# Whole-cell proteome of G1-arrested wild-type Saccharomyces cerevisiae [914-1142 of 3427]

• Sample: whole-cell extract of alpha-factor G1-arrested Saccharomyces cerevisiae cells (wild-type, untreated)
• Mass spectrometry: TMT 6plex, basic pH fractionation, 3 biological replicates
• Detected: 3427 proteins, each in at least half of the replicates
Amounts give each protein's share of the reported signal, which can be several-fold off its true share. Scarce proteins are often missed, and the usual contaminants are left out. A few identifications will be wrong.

CWP1 (Cell wall protein CWP1): 0.025%; MDG1 (Signal transduction protein MDG1): 0.025%; YIP3 (Prenylated Rab acceptor 1): 0.025%; TRM3 (tRNA (guanosine(18)-2'-O)-methyltransferase): 0.025%; CAP1 (F-actin-capping protein subunit alpha): 0.025%; RNA15 (mRNA 3'-end-processing protein RNA15): 0.025%; DIM1 (Dimethyladenosine transferase): 0.025%; RRP1 (Ribosomal RNA-processing protein 1): 0.025%; MAE1 (NAD-dependent malic enzyme, mitochondrial): 0.025%; TRM1 (tRNA (guanine(26)-N(2))-dimethyltransferase, mitochondrial): 0.025%; ROK1 (ATP-dependent RNA helicase ROK1): 0.025%; YBT1 (ATP-dependent bile acid permease): 0.025%; IMP4 (U3 small nucleolar ribonucleoprotein protein IMP4): 0.024%; RSM23 (Small ribosomal subunit protein mS29): 0.024%; MRPL40 (Large ribosomal subunit protein uL24m): 0.024%; RIX7 (Ribosome biogenesis ATPase RIX7): 0.024%; TIM50 (Mitochondrial import inner membrane translocase subunit TIM50): 0.024%; SHS1 (Seventh homolog of septin 1): 0.024%; CMK2 (Calcium/calmodulin-dependent protein kinase II): 0.024%; MRI1 (Methylthioribose-1-phosphate isomerase): 0.024%.
GLO3 (ADP-ribosylation factor GTPase-activating protein GLO3): 0.024%; RSM24 (Small ribosomal subunit protein mS35): 0.024%; MEF1 (Elongation factor G, mitochondrial): 0.024%; HSE1 (Class E vacuolar protein-sorting machinery protein HSE1): 0.024%; HIS1 (ATP phosphoribosyltransferase): 0.024%; MMS2 (Ubiquitin-conjugating enzyme variant MMS2): 0.024%; UBA2 (Ubiquitin-activating enzyme E1-like): 0.024%; SNU71 (U1 small nuclear ribonucleoprotein component SNU71): 0.024%; MRPL3 (Large ribosomal subunit protein mL44): 0.024%; SAM2 (S-adenosylmethionine synthase 2): 0.024%; NPL6 (Chromatin structure-remodeling complex subunit RSC7): 0.024%; GGA2 (ADP-ribosylation factor-binding protein GGA2): 0.024%; MDJ1 (DnaJ homolog 1, mitochondrial): 0.024%; RIA1 (Ribosome assembly protein 1): 0.024%; EMC1 (ER membrane protein complex subunit 1): 0.024%; ATP16 (ATP synthase subunit delta, mitochondrial): 0.024%; YNK1 (Nucleoside diphosphate kinase): 0.024%; PEX19 (Peroxisomal membrane protein import receptor PEX19): 0.024%; KAP104 (Importin subunit beta-2): 0.024%; RPA12 (DNA-directed RNA polymerase I subunit RPA12): 0.024%.
SMI1 (Cell wall assembly regulator SMI1): 0.024%; HSP31 (Glutathione-independent glyoxalase HSP31): 0.024%; MDM38 (Mitochondrial distribution and morphology protein 38): 0.024%; MTR4 (ATP-dependent RNA helicase DOB1): 0.024%; ARP4 (Actin-related protein 4): 0.024%; YCK1 (Casein kinase I homolog 1): 0.024%; SAP190 (SIT4-associating protein SAP190): 0.024%; CRM1 (Exportin-1): 0.024%; ASM4 (Nucleoporin ASM4): 0.024%; INH1 (F(1)-ATPase inhibitor IF(1), mitochondrial): 0.023%; TOP1 (DNA topoisomerase 1): 0.023%; TPS3 (Trehalose synthase complex regulatory subunit TPS3): 0.023%; CKA2 (Casein kinase II subunit alpha'): 0.023%; BRE1 (E3 ubiquitin-protein ligase BRE1): 0.023%; YMR074C (Uncharacterized protein YMR074C): 0.023%; ERG2 (C-8 sterol isomerase ERG2): 0.023%; MGE1 (GrpE protein homolog, mitochondrial): 0.023%; MET22 (3'(2'),5'-bisphosphate nucleotidase): 0.023%; GDI1 (Rab GDP-dissociation inhibitor): 0.023%; TOP2 (DNA topoisomerase 2): 0.023%.
DNM1 (Dynamin-related protein DNM1): 0.023%; RPO31 (DNA-directed RNA polymerase III subunit RPC1): 0.023%; CAF20 (Cap-associated protein CAF20): 0.023%; CSR1 (Phosphatidylinositol transfer protein CSR1): 0.023%; RRP3 (ATP-dependent rRNA helicase RRP3): 0.023%; FET5 (Iron transport multicopper oxidase FET5): 0.023%; FPR2 (Peptidyl-prolyl cis-trans isomerase FPR2): 0.023%; LEU2 (3-isopropylmalate dehydrogenase): 0.023%; MCM6 (DNA replication licensing factor MCM6): 0.023%; DUG2 (Probable di- and tripeptidase DUG2): 0.023%; TFG2 (Transcription initiation factor IIF subunit beta): 0.023%; UTP8 (U3 small nucleolar RNA-associated protein 8): 0.023%; RKM4 (Ribosomal lysine N-methyltransferase 4): 0.023%; DRS1 (ATP-dependent RNA helicase DRS1): 0.023%; FAA4 (Long-chain-fatty-acid--CoA ligase 4): 0.023%; ELP2 (Elongator complex protein 2): 0.023%; MYO1 (Myosin-1): 0.023%; MRPL13 (Large ribosomal subunit protein mL50): 0.023%; SUI3 (Eukaryotic translation initiation factor 2 subunit beta): 0.023%; NUP188 (Nucleoporin NUP188): 0.023%.
UFD2 (E4 ubiquitin-protein ligase UFD2): 0.023%; NUP60 (Nucleoporin NUP60): 0.023%; PRS4 (Ribose-phosphate pyrophosphokinase 4): 0.023%; YNL108C (Uncharacterized protein YNL108C): 0.023%; ERV25 (Endoplasmic reticulum vesicle protein 25): 0.023%; ACS1 (Acetyl-coenzyme A synthetase 1): 0.023%; TCB2 (Tricalbin-2): 0.023%; AHA1 (Hsp90 co-chaperone AHA1): 0.023%; UTP14 (U3 small nucleolar RNA-associated protein 14): 0.023%; RFC2 (Replication factor C subunit 2): 0.023%; DYS1 (Deoxyhypusine synthase): 0.022%; YML131W (Uncharacterized membrane protein YML131W): 0.022%; RPS26B (Small ribosomal subunit protein eS26B): 0.022%; PRS3 (Ribose-phosphate pyrophosphokinase 3): 0.022%; GCD2 (Translation initiation factor eIF2B subunit delta): 0.022%; RBK1 (Ribokinase): 0.022%; ERG7 (Lanosterol synthase ERG7): 0.022%; MAM33 (Mitochondrial acidic protein MAM33): 0.022%; YPS1 (Aspartic proteinase 3): 0.022%; ECM29 (Proteasome component ECM29): 0.022%.
GGA1 (ADP-ribosylation factor-binding protein GGA1): 0.022%; REB1 (DNA-binding protein REB1): 0.022%; MPD2 (Protein disulfide isomerase MPD2): 0.022%; TAF9 (SAGA complex/transcription factor TFIID complex subunit TAF9): 0.022%; APD1 (Actin patches distal protein 1): 0.022%; VIP1 (Inositol hexakisphosphate and diphosphoinositol-pentakisphosphate kinase): 0.022%; COX12 (Cytochrome c oxidase subunit 12, mitochondrial): 0.022%; PSG1 (PMA1 stabilization in the Golgi protein 1): 0.022%; GCD10 (tRNA (adenine(58)-N(1))-methyltransferase non-catalytic subunit TRM6): 0.022%; SSS1 (Protein transport protein SSS1): 0.022%; GGC1 (Mitochondrial GTP/GDP carrier protein 1): 0.022%; ENP2 (Ribosome biogenesis protein ENP2): 0.022%; NUP82 (Nucleoporin NUP82): 0.022%; MOT2 (General negative regulator of transcription subunit 4): 0.022%; ADD37 (Alpha1-proteinase inhibitor-degradation deficient protein 37): 0.022%; LEO1 (RNA polymerase-associated protein LEO1): 0.022%; EXP1 (ER export of PMA1 protein 1): 0.022%; APE4 (Aspartyl aminopeptidase 4): 0.022%; RPB11 (DNA-directed RNA polymerase II subunit RPB11): 0.022%; DAP1 (Damage response protein 1): 0.022%.
RPA34 (DNA-directed RNA polymerase I subunit RPA34): 0.022%; SMY2 (Protein SMY2): 0.022%; PSP2 (Protein PSP2): 0.022%; MCM4 (DNA replication licensing factor MCM4): 0.022%; TAF5 (SAGA complex/transcription factor TFIID complex subunit TAF5): 0.022%; LSM6 (LSM complex subunit LSM6): 0.022%; ERG8 (Phosphomevalonate kinase): 0.022%; SRP72 (Signal recognition particle subunit SRP72): 0.022%; SEC65 (Signal recognition particle subunit SEC65): 0.022%; HAM1 (Inosine triphosphate pyrophosphatase): 0.021%; ARC15 (Actin-related protein 2/3 complex subunit 5): 0.021%; RTF1 (RNA polymerase-associated protein RTF1): 0.021%; NSA1 (Ribosome biogenesis protein NSA1): 0.021%; SUM1 (Suppressor of mar1-1 protein): 0.021%; MED1 (Mediator of RNA polymerase II transcription subunit 1): 0.021%; LEM3 (Phospholipid-transporting ATPase accessory subunit LEM3): 0.021%; MSC6 (Meiotic sister-chromatid recombination protein 6, mitochondrial): 0.021%; PMT1 (Dolichyl-phosphate-mannose--protein mannosyltransferase 1): 0.021%; TIM54 (Mitochondrial import inner membrane translocase subunit TIM54): 0.021%; MET12 (Methylenetetrahydrofolate reductase 1): 0.021%.
ESC1 (Silent chromatin protein ESC1): 0.021%; GLC3 (1,4-alpha-glucan-branching enzyme): 0.021%; YHR138C (Uncharacterized protein YHR138C): 0.021%; UBC5 (Ubiquitin-conjugating enzyme E2-16 kDa): 0.021%; KTR1 (Alpha-1,2 mannosyltransferase KTR1): 0.021%; SSO1 (Protein SSO1): 0.021%; TMA22 (Translation machinery-associated protein 22): 0.021%; YJU3 (Monoglyceride lipase): 0.021%; YPT1 (GTP-binding protein YPT1): 0.021%; CHD1 (Chromo domain-containing protein 1): 0.021%; BOI1 (BEM1-interacting protein 1): 0.021%; SUI1 (Eukaryotic translation initiation factor eIF-1): 0.021%; GTB1 (Glucosidase 2 subunit beta): 0.021%; IPI3 (Pre-rRNA-processing protein IPI3): 0.021%; UTP21 (U3 small nucleolar RNA-associated protein 21): 0.021%; VMA22 (Vacuolar ATPase assembly protein VMA22): 0.021%; PPT1 (Serine/threonine-protein phosphatase T): 0.021%; MCX1 (ATP-dependent clpX-like chaperone, mitochondrial): 0.021%; BUD6 (Bud site selection protein 6): 0.021%; KRE33 (RNA cytidine acetyltransferase): 0.021%.
PTI1 (Protein PTI1): 0.021%; UBX5 (UBX domain-containing protein 5): 0.021%; SCH9 (Serine/threonine-protein kinase SCH9): 0.021%; ESF1 (Pre-rRNA-processing protein ESF1): 0.021%; SRP54 (Signal recognition particle subunit SRP54): 0.021%; YGL242C (Ankyrin repeat-containing protein YGL242C): 0.021%; KEX1 (Pheromone-processing carboxypeptidase KEX1): 0.021%; GCD1 (Translation initiation factor eIF2B subunit gamma): 0.021%; PAI3 (Protease A inhibitor 3): 0.02%; MDM20 (N-terminal acetyltransferase B complex subunit MDM20): 0.02%; LYS1 (Saccharopine dehydrogenase [NAD(+), L-lysine-forming]): 0.02%; NIC96 (Nucleoporin NIC96): 0.02%; RTS1 (Serine/threonine-protein phosphatase 2A 56 kDa regulatory subunit delta isoform): 0.02%; BMH1 (Protein BMH1): 0.02%; THO1 (Protein THO1): 0.02%; ERG5 (C-22 sterol desaturase ERG5): 0.02%; CEX1 (Cytoplasmic export protein 1): 0.02%; KRE6 (Beta-glucan synthesis-associated protein KRE6): 0.02%; FUN30 (ATP-dependent helicase FUN30): 0.02%; VOA1 (V0 assembly protein 1): 0.02%.
PRE3 (Proteasome subunit beta type-1): 0.02%; RKI1 (Ribose-5-phosphate isomerase): 0.02%; MUM2 (Protein MUM2): 0.02%; SRP101 (Signal recognition particle receptor subunit alpha homolog): 0.02%; HMO1 (High mobility group protein 1): 0.02%; COQ5 (2-methoxy-6-polyprenyl-1,4-benzoquinol methylase, mitochondrial): 0.02%; GON7 (EKC/KEOPS complex subunit GON7): 0.02%; MRP21 (Small ribosomal subunit protein bS21m): 0.02%; TY1A-MR1 (Transposon Ty1-MR1 Gag polyprotein): 0.02%; RDI1 (Rho GDP-dissociation inhibitor): 0.02%; NAB3 (Nuclear polyadenylated RNA-binding protein 3): 0.02%; CIR2 (Probable electron transfer flavoprotein-ubiquinone oxidoreductase, mitochondrial): 0.02%; YMR178W (Uncharacterized protein YMR178W): 0.02%; RHO3 (GTP-binding protein RHO3): 0.02%; EMW1 (Essential for maintenance of the cell wall protein 1): 0.02%; ENT2 (Epsin-2): 0.02%; TIM13 (Mitochondrial import inner membrane translocase subunit TIM13): 0.02%; RUD3 (GRIP domain-containing protein RUD3): 0.02%; PAC10 (Prefoldin subunit 3): 0.02%; CET1 (mRNA-capping enzyme subunit beta): 0.02%.
WHI2 (Growth regulation protein): 0.02%; SLC1 (1-acyl-sn-glycerol-3-phosphate acyltransferase): 0.02%; NMD2 (Nonsense-mediated mRNA decay protein 2): 0.02%; RTN2 (Reticulon-like protein 2): 0.02%; PUF3 (mRNA-binding protein PUF3): 0.02%; DCS1 (m7GpppX diphosphatase): 0.02%; SCW4 (Probable family 17 glucosidase SCW4): 0.02%; STE20 (Serine/threonine-protein kinase STE20): 0.02%; ARO10 (Transaminated amino acid decarboxylase): 0.02%; YNL134C (Uncharacterized protein YNL134C): 0.02%; COX5A (Cytochrome c oxidase subunit 5A, mitochondrial): 0.02%; CYC7 (Cytochrome c isoform 2): 0.02%; LCB4 (Sphingoid long chain base kinase 4): 0.02%; HXT6 (High-affinity hexose transporter HXT6): 0.02%; NIF3 (NGG1-interacting factor 3): 0.02%; FMP41 (Oxaloacetate tautomerase FMP41, mitochondrial): 0.02%; STB3 (Protein STB3): 0.019%; PRE10 (Probable proteasome subunit alpha type-7): 0.019%; GCD7 (Translation initiation factor eIF2B subunit beta): 0.019%; ARP5 (Actin-related protein 5): 0.019%.
BNI1 (Protein BNI1): 0.019%; NAS2 (Probable 26S proteasome regulatory subunit p27): 0.019%; SPN1 (Transcription factor SPN1): 0.019%; YER134C (Putative magnesium-dependent phosphatase YER134C): 0.019%; HIS5 (Histidinol-phosphate aminotransferase): 0.019%; NBA1 (Protein NBA1): 0.019%; NVJ1 (Nucleus-vacuole junction protein 1): 0.019%; DDI1 (DNA damage-inducible protein 1): 0.019%; RGI1 (Respiratory growth induced protein 1): 0.019%.